**ABCC1 – ABC transporter C family member 1 in Arabidopsis thaliana [Q9C8G9]**

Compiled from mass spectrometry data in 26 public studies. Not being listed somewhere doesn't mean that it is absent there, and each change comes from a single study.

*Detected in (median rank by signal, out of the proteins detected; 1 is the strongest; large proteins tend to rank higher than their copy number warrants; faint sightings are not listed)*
• leaf epidermis; rank 890 of 3700 (1 study)
• leaf epidermis (Arabidopsis thaliana with Fusarium graminearum); rank 1200 of 3600 (1 study)
• root; rank 1800 of 5700 (6 studies, 1500 to 2500)
• shoot; rank 2100 of 4400 (5 studies, 1700 to 2700)
• leaf; rank 1800 of 2600 (1 study)
• seedling; rank 2600 of 4900 (8 studies, middle half 2400 to 2700)
• whole plant; rank 3000 of 5600 (4 studies, 2200 to 7000)

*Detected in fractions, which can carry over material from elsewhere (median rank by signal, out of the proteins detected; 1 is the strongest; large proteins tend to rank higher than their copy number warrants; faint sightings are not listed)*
• root, plasma membrane; rank 72 of 4800 (1 study)
• cultured cells, clathrin-coated vesicles; rank 300 of 3400 (1 study)
• inflorescence, nuclei-enriched extract; rank 530 of 3200 (1 study)
• leaf, membranes; rank 770 of 2600 (1 study)

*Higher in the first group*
• leaves of 28-day-old Arabidopsis thaliana plants; pNHP1 line vs wild type: 3.2-fold (n=3)
• leaves of 28-day-old Arabidopsis thaliana plants; pNHP2 line vs wild type: 3.3-fold (n=3)
• Arabidopsis thaliana Col-0 plants; nitrogen starvation vs control with nitrogen: 2.2-fold (n=4)

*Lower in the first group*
• roots of 11-day-old Arabidopsis thaliana seedlings; 10 mM KNO3 vs 1 mM KNO3, in anac mutant: 1.7-fold (n=3)
• whole seedlings of Arabidopsis thaliana Col-0 grown 3 days in the dark; 48 h white light vs 0 h (etiolated): 1.6-fold (n=3)
• Arabidopsis thaliana plants; nitrogen starvation vs control with nitrogen, in atg7 knockout: quantified only in atg7 control (n=4)

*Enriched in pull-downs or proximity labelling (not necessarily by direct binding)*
• streptavidin pull-downs from roots of Arabidopsis thaliana seedlings fed biotin; CASP1-TurboID vs plasma membrane TurboID (SYP122): 4.1-fold (n=3)